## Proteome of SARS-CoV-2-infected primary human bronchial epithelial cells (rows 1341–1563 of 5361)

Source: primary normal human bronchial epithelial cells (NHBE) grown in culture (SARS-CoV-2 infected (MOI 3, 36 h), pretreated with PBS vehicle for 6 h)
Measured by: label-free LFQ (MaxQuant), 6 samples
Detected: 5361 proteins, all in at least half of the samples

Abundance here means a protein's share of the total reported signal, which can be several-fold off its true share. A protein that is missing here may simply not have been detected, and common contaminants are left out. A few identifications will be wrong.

Acyl-CoA 6-desaturase (FADS2) [O95864]: 79 ppm; Coronin-1A (CORO1A) [P31146]: 79 ppm; Polypeptide N-acetylgalactosaminyltransferase 2 (GALNT2) [Q10471]: 79 ppm; ATP-dependent RNA helicase DDX42 (DDX42) [Q86XP3]: 79 ppm; SH3 domain-containing kinase-binding protein 1 (SH3KBP1) [Q96B97]: 79 ppm; Copper transport protein ATOX1 (ATOX1) [O00244]: 78 ppm; ATP-dependent RNA helicase DDX19A (DDX19A) [Q9NUU7]: 78 ppm; NEDD8-activating enzyme E1 regulatory subunit (NAE1) [Q13564]: 78 ppm; Nuclear pore complex protein Nup214 (NUP214) [P35658]: 78 ppm; Phospholipase A-2-activating protein (PLAA) [Q9Y263]: 78 ppm; Gamma-glutamyl hydrolase (GGH) [Q92820]: 78 ppm; eIF5-mimic protein 1 (BZW2) [Q9Y6E2]: 78 ppm; Pyridoxine-5'-phosphate oxidase (PNPO) [Q9NVS9]: 78 ppm; Transmembrane emp24 domain-containing protein 9 (TMED9) [Q9BVK6]: 78 ppm; Protein phosphatase 1 regulatory subunit 14B (PPP1R14B) [Q96C90]: 78 ppm; Nuclear receptor-binding protein (NRBP1) [Q9UHY1]: 78 ppm; ADP-ribosylation factor 6 (ARF6) [P62330]: 78 ppm; Inositol-trisphosphate 3-kinase C (ITPKC) [Q96DU7]: 78 ppm; Eukaryotic peptide chain release factor subunit 1 (ETF1) [P62495]: 78 ppm; Protein numb homolog (NUMB) [P49757]: 77 ppm; U5 small nuclear ribonucleoprotein 40 kDa protein (SNRNP40) [Q96DI7]: 77 ppm; OCIA domain-containing protein 1 (OCIAD1) [Q9NX40]: 77 ppm; Signal transducer and activator of transcription 6 (STAT6) [P42226]: 77 ppm; Mitotic checkpoint protein BUB3 (BUB3) [O43684]: 77 ppm; E3 UFM1-protein ligase 1 (UFL1) [O94874]: 77 ppm; Integrin beta-6 (ITGB6) [P18564]: 77 ppm.
Eukaryotic translation initiation factor 3 subunit J (EIF3J) [O75822]: 77 ppm; Aldo-keto reductase family 1 member C2 (AKR1C2) [P52895]: 77 ppm; Phosphoserine aminotransferase (PSAT1) [Q9Y617]: 76 ppm; Thimet oligopeptidase (THOP1) [P52888]: 76 ppm; Cytochrome P450 2S1 (CYP2S1) [Q96SQ9]: 76 ppm; NADH dehydrogenase [ubiquinone] 1 alpha subcomplex subunit 9, mitochondrial (NDUFA9) [Q16795]: 76 ppm; Programmed cell death protein 10 (PDCD10) [Q9BUL8]: 76 ppm; Ankyrin repeat domain-containing protein SOWAHC (SOWAHC) [Q53LP3]: 76 ppm; Importin subunit alpha-7 (KPNA6/KPNA5) [O60684]: 76 ppm; Omega-amidase NIT2 (NIT2) [Q9NQR4]: 76 ppm; Guanylate-binding protein 1 (GBP1) [P32455]: 75 ppm; Rho guanine nucleotide exchange factor 5 (ARHGEF5) [Q12774]: 75 ppm; Tripeptidyl-peptidase 1 (TPP1) [O14773]: 75 ppm; Protein transport protein Sec24B (SEC24B) [O95487]: 75 ppm; Dedicator of cytokinesis protein 9 (DOCK9) [Q9BZ29]: 75 ppm; Signal recognition particle 9 kDa protein (SRP9) [P49458]: 75 ppm; Protein FAM162A (FAM162A) [Q96A26]: 75 ppm; Aldo-keto reductase family 1 member C3 (AKR1C3) [P42330]: 75 ppm; NADH dehydrogenase [ubiquinone] 1 alpha subcomplex subunit 8 (NDUFA8) [P51970]: 75 ppm; NHS-like protein 3 (NHSL3) [Q9P206]: 75 ppm; Retinol dehydrogenase 11 (RDH11) [Q8TC12]: 74 ppm; Hydroxyacylglutathione hydrolase, mitochondrial (HAGH) [Q16775]: 74 ppm; Serpin B8 (SERPINB8) [P50452]: 74 ppm; Sodium-dependent phosphate transporter 2 (SLC20A2) [Q08357]: 74 ppm; Kallikrein-6 (KLK6) [Q92876]: 74 ppm; Rab3 GTPase-activating protein non-catalytic subunit (RAB3GAP2) [Q9H2M9]: 74 ppm.
Ras-related protein Rab-21 (RAB21) [Q9UL25]: 74 ppm; LIM and senescent cell antigen-like-containing domain protein 1 (LIMS1) [P48059]: 74 ppm; Splicing factor 3A subunit 2 (SF3A2) [Q15428]: 74 ppm; Protein FAM83B (FAM83B) [Q5T0W9]: 74 ppm; Acyl carrier protein, mitochondrial (NDUFAB1) [O14561]: 74 ppm; Protein SGT1 homolog (SUGT1) [Q9Y2Z0]: 74 ppm; Nucleobindin-2 (NUCB2) [P80303]: 73 ppm; Interleukin-36 gamma (IL36G) [Q9NZH8]: 73 ppm; Ly6/PLAUR domain-containing protein 3 (LYPD3) [O95274]: 73 ppm; Ras-related protein Rab-5C (RAB5C) [P51148]: 73 ppm; Costars family protein ABRACL (ABRACL) [Q9P1F3]: 73 ppm; CD9 antigen (CD9) [P21926]: 73 ppm; Tubulin-folding cofactor B (TBCB) [Q99426]: 73 ppm; Vesicle-associated membrane protein 3 (VAMP3) [Q15836]: 73 ppm; Echinoderm microtubule-associated protein-like 4 (EML4) [Q9HC35]: 73 ppm; Interferon-induced transmembrane protein 3 (IFITM3) [Q01628]: 73 ppm; COP9 signalosome complex subunit 1 (GPS1) [Q13098]: 73 ppm; Huntingtin-interacting protein K (HYPK) [Q9NX55]: 73 ppm; SH3 domain-binding protein 1 (SH3BP1) [Q9Y3L3]: 73 ppm; Protein disulfide-isomerase A5 (PDIA5) [Q14554]: 73 ppm; GDP-L-fucose synthase (GFUS) [Q13630]: 73 ppm; Gasdermin-E (GSDME) [O60443]: 73 ppm; Aminoacylase-1 (ACY1) [Q03154]: 73 ppm; Nuclear pore complex protein Nup205 (NUP205) [Q92621]: 73 ppm; Malignant T-cell-amplified sequence 1 (MCTS1) [Q9ULC4]: 73 ppm; Glutathione S-transferase 3, mitochondrial (MGST3) [O14880]: 72 ppm.
Tetratricopeptide repeat protein 1 (TTC1) [Q99614]: 72 ppm; Ubiquitin-like protein ISG15 (ISG15) [P05161]: 72 ppm; Receptor-type tyrosine-protein phosphatase kappa (PTPRK) [Q15262]: 72 ppm; Prostasin (PRSS8) [Q16651]: 72 ppm; Ragulator complex protein LAMTOR5 (LAMTOR5) [O43504]: 72 ppm; Thioredoxin domain-containing protein 12 (TXNDC12) [O95881]: 71 ppm; Programmed cell death protein 5 (PDCD5) [O14737]: 71 ppm; Signal transducing adapter molecule 1 (STAM) [Q92783]: 71 ppm; Thiopurine S-methyltransferase (TPMT) [P51580]: 71 ppm; Ras-related C3 botulinum toxin substrate 2 (RAC2) [P15153]: 71 ppm; AP-1 complex subunit gamma-1 (AP1G1) [O43747]: 71 ppm; Delta(24)-sterol reductase (DHCR24) [Q15392]: 71 ppm; Transcription factor p65 (RELA) [Q04206]: 71 ppm; Proteasome activator complex subunit 3 (PSME3) [P61289]: 71 ppm; Lipolysis-stimulated lipoprotein receptor (LSR) [Q86X29]: 70 ppm; Unconventional myosin-Id (MYO1D) [O94832]: 70 ppm; Apoptosis-inducing factor 1, mitochondrial (AIFM1) [O95831]: 70 ppm; Syntaxin-12 (STX12) [Q86Y82]: 70 ppm; Cytochrome b-c1 complex subunit 8 (UQCRQ) [O14949]: 70 ppm; Receptor-type tyrosine-protein phosphatase F (PTPRF) [P10586]: 70 ppm; Adapter SH3BGRL (SH3BGRL) [O75368]: 70 ppm; Striatin-3 (STRN3) [Q13033]: 70 ppm; Mitogen-activated protein kinase kinase kinase kinase 4 (MAP4K4) [O95819]: 70 ppm; Cytochrome b5 (CYB5A) [P00167]: 70 ppm; Actin filament-associated protein 1-like 2 (AFAP1L2) [Q8N4X5]: 70 ppm; Lysosomal acid glucosylceramidase (GBA1) [P04062]: 69 ppm.
3'(2'),5'-bisphosphate nucleotidase 1 (BPNT1) [O95861]: 69 ppm; RNA 3'-terminal phosphate cyclase (RTCA) [O00442]: 69 ppm; Receptor expression-enhancing protein 5 (REEP5) [Q00765]: 69 ppm; TOM1-like protein 2 (TOM1L2) [Q6ZVM7]: 69 ppm; Histone deacetylase 1 (HDAC1) [Q13547]: 69 ppm; Brefeldin A-inhibited guanine nucleotide-exchange protein 1 (ARFGEF1) [Q9Y6D6]: 69 ppm; Rho-associated protein kinase 1 (ROCK1) [Q13464]: 69 ppm; Bifunctional phosphoribosylaminoimidazole carboxylase/phosphoribosylaminoimidazole succinocarboxamide synthetase (PAICS) [P22234]: 68 ppm; Glutamate--cysteine ligase catalytic subunit (GCLC) [P48506]: 68 ppm; Transducin beta-like protein 2 (TBL2) [Q9Y4P3]: 68 ppm; Glycogen synthase kinase-3 beta (GSK3B) [P49841]: 68 ppm; Uncharacterized protein KIAA1671 (KIAA1671) [Q9BY89]: 68 ppm; Syndecan-1 (SDC1) [P18827]: 68 ppm; Very-long-chain (3R)-3-hydroxyacyl-CoA dehydratase 2 (HACD2) [Q6Y1H2]: 68 ppm; Transient receptor potential cation channel subfamily M member 6 (TRPM6) [Q9BX84]: 68 ppm; Lon protease homolog, mitochondrial (LONP1) [P36776]: 68 ppm; Disintegrin and metalloproteinase domain-containing protein 10 (ADAM10) [O14672]: 68 ppm; ELKS/Rab6-interacting/CAST family member 1 (ERC1) [Q8IUD2]: 68 ppm; SUN domain-containing protein 1 (SUN1) [O94901]: 67 ppm; Nucleolar RNA helicase 2 (DDX21) [Q9NR30]: 67 ppm; Leucine-rich repeat flightless-interacting protein 2 (LRRFIP2) [Q9Y608]: 67 ppm; V-type proton ATPase subunit D (ATP6V1D) [Q9Y5K8]: 67 ppm; Aldehyde dehydrogenase X, mitochondrial (ALDH1B1) [P30837]: 67 ppm; DDRGK domain-containing protein 1 (DDRGK1) [Q96HY6]: 67 ppm; Mitogen-activated protein kinase kinase kinase 6 (MAP3K6) [O95382]: 67 ppm; Casein kinase II subunit beta (CSNK2B) [P67870]: 67 ppm.
Serine/threonine-protein kinase PAK 4 (PAK4) [O96013]: 67 ppm; Exocyst complex component 1 (EXOC1) [Q9NV70]: 67 ppm; F-box only protein 2 (FBXO2) [Q9UK22]: 67 ppm; Proteasome activator complex subunit 4 (PSME4) [Q14997]: 67 ppm; Exocyst complex component 4 (EXOC4) [Q96A65]: 67 ppm; Osteoclast-stimulating factor 1 (OSTF1) [Q92882]: 67 ppm; V-type proton ATPase subunit d 1 (ATP6V0D1) [P61421]: 66 ppm; Protein transport protein Sec61 subunit beta (SEC61B) [P60468]: 66 ppm; Ammonium transporter Rh type C (RHCG) [Q9UBD6]: 66 ppm; Protein scribble homolog (SCRIB) [Q14160]: 66 ppm; Calcineurin B homologous protein 1 (CHP1) [Q99653]: 66 ppm; Electron transfer flavoprotein subunit beta (ETFB) [P38117]: 66 ppm; Alpha-taxilin (TXLNA) [P40222]: 66 ppm; Disintegrin and metalloproteinase domain-containing protein 9 (ADAM9) [Q13443]: 66 ppm; Vacuolar protein sorting-associated protein 28 homolog (VPS28) [Q9UK41]: 66 ppm; Focal adhesion kinase 1 (PTK2) [Q05397]: 65 ppm; Nuclear pore complex protein Nup107 (NUP107) [P57740]: 65 ppm; Signal recognition particle subunit SRP54 (SRP54) [P61011]: 65 ppm; Proteasome subunit alpha type-4 (PSMA4) [P25789]: 65 ppm; Serine/threonine-protein phosphatase 6 regulatory subunit 3 (PPP6R3) [Q5H9R7]: 65 ppm; Aflatoxin B1 aldehyde reductase member 2 (AKR7A2) [O43488]: 65 ppm; Rho guanine nucleotide exchange factor 2 (ARHGEF2) [Q92974]: 65 ppm; Interferon regulatory factor 2-binding protein 2 (IRF2BP2) [Q7Z5L9]: 65 ppm; Large ribosomal subunit protein eL30 (RPL30) [P62888]: 65 ppm; ER membrane protein complex subunit 1 (EMC1) [Q8N766]: 65 ppm; GTPase KRas (KRAS) [P01116]: 65 ppm.
Cleavage and polyadenylation specificity factor subunit 5 (NUDT21) [O43809]: 65 ppm; Small ribosomal subunit protein eS24 (RPS24) [P62847]: 64 ppm; Esterase OVCA2 (OVCA2) [Q8WZ82]: 64 ppm; Ras-related protein Rab-8A (RAB8A) [P61006]: 64 ppm; V-type proton ATPase 116 kDa subunit a 1 (ATP6V0A1) [Q93050]: 64 ppm; Vacuolar protein sorting-associated protein 4A (VPS4A) [Q9UN37]: 64 ppm; Kinesin-like protein KIF1C (KIF1C) [O43896]: 64 ppm; Serine/threonine-protein kinase mTOR (MTOR) [P42345]: 64 ppm; Caveolin-2 (CAV2) [P51636]: 64 ppm; Importin-4 (IPO4) [Q8TEX9]: 64 ppm; Transcriptional activator protein Pur-alpha (PURA) [Q00577]: 64 ppm; E3 ubiquitin-protein ligase CHIP (STUB1) [Q9UNE7]: 64 ppm; COP9 signalosome complex subunit 3 (COPS3) [Q9UNS2]: 64 ppm; All-trans-retinol 13,14-reductase (RETSAT) [Q6NUM9]: 64 ppm; Protein phosphatase 1 regulatory subunit 7 (PPP1R7) [Q15435]: 64 ppm; Serpin B13 (SERPINB13) [Q9UIV8]: 64 ppm; 2',3'-cyclic-nucleotide 3'-phosphodiesterase (CNP) [P09543]: 64 ppm; PDZ and LIM domain protein 2 (PDLIM2) [Q96JY6]: 64 ppm; Cytochrome c1, heme protein, mitochondrial (CYC1) [P08574]: 63 ppm; Tubulin gamma-1 chain (TUBG1/TUBG2) [P23258]: 63 ppm; Calmodulin-regulated spectrin-associated protein 2 (CAMSAP2) [Q08AD1]: 63 ppm; Rootletin (CROCC) [Q5TZA2]: 63 ppm; cAMP-dependent protein kinase type II-alpha regulatory subunit (PRKAR2A) [P13861]: 63 ppm; Clustered mitochondria protein homolog (CLUH) [O75153]: 63 ppm; Eukaryotic initiation factor 4A-II (EIF4A2) [Q14240]: 63 ppm; Titin (TTN) [Q8WZ42]: 63 ppm.
Stearoyl-CoA desaturase (SCD) [O00767]: 63 ppm; Echinoderm microtubule-associated protein-like 2 (EML2) [O95834]: 63 ppm; Aldehyde dehydrogenase family 3 member A2 (ALDH3A2) [P51648]: 63 ppm; Signal-induced proliferation-associated 1-like protein 3 (SIPA1L3) [O60292]: 63 ppm; Small nuclear ribonucleoprotein Sm D1 (SNRPD1) [P62314]: 63 ppm; cAMP-regulated phosphoprotein 19 (ARPP19) [P56211]: 63 ppm; Beta-galactosidase (GLB1) [P16278]: 63 ppm; Peptidyl-prolyl cis-trans isomerase NIMA-interacting 1 (PIN1) [Q13526]: 63 ppm; Small nuclear ribonucleoprotein G (SNRPG/SNRPGP15) [P62308]: 63 ppm; Catalase (CAT) [P04040]: 62 ppm; Ubiquilin-2 (UBQLN2) [Q9UHD9]: 62 ppm; Mannose-1-phosphate guanylyltransferase catalytic subunit beta (GMPPB) [Q9Y5P6]: 62 ppm; Signal recognition particle receptor subunit alpha (SRPRA) [P08240]: 62 ppm; Inosine triphosphate pyrophosphatase (ITPA) [Q9BY32]: 61 ppm; Aldehyde dehydrogenase family 16 member A1 (ALDH16A1) [Q8IZ83]: 61 ppm; Ras-related protein Rab-9A (RAB9A) [P51151]: 61 ppm; Very-long-chain 3-oxoacyl-CoA reductase (HSD17B12) [Q53GQ0]: 61 ppm; Signal peptide peptidase (HM13) [Q8TCT9]: 61 ppm; Interferon-induced, double-stranded RNA-activated protein kinase (EIF2AK2) [P19525]: 61 ppm; Plasminogen activator inhibitor 1 (SERPINE1) [P05121]: 61 ppm; CAAX prenyl protease 1 homolog (ZMPSTE24) [O75844]: 61 ppm; Protein phosphatase 1F (PPM1F) [P49593]: 61 ppm; DnaJ homolog subfamily C member 7 (DNAJC7) [Q99615]: 61 ppm; Translocation protein SEC63 homolog (SEC63) [Q9UGP8]: 61 ppm; Synaptopodin (SYNPO) [Q8N3V7]: 61 ppm; NADH-cytochrome b5 reductase 2 (CYB5R2) [Q6BCY4]: 61 ppm.
Transportin-2 (TNPO2) [O14787]: 61 ppm; Serine/threonine-protein phosphatase 2A 56 kDa regulatory subunit delta isoform (PPP2R5D) [Q14738]: 61 ppm; Ras-related protein Rab-32 (RAB32) [Q13637]: 61 ppm; Developmentally-regulated GTP-binding protein 1 (DRG1) [Q9Y295]: 61 ppm; Cullin-2 (CUL2) [Q13617]: 61 ppm; Neurobeachin-like protein 2 (NBEAL2) [Q6ZNJ1]: 61 ppm; Aldehyde dehydrogenase, mitochondrial (ALDH2) [P05091]: 61 ppm; Sorting nexin-1 (SNX1) [Q13596]: 60 ppm; Adenylosuccinate synthetase isozyme 2 (ADSS2) [P30520]: 60 ppm; Nuclear pore complex protein Nup155 (NUP155) [O75694]: 60 ppm; Guanine nucleotide-binding protein G(s) subunit alpha isoforms short (GNAS) [P63092]: 60 ppm; Chaperone Ric-8A (RIC8A) [Q9NPQ8]: 60 ppm; ATP synthase peripheral stalk subunit F6, mitochondrial (ATP5PF) [P18859]: 60 ppm; Interleukin-1 receptor-associated kinase 4 (IRAK4) [Q9NWZ3]: 60 ppm; Proteasome subunit beta type-8 (PSMB8) [P28062]: 60 ppm.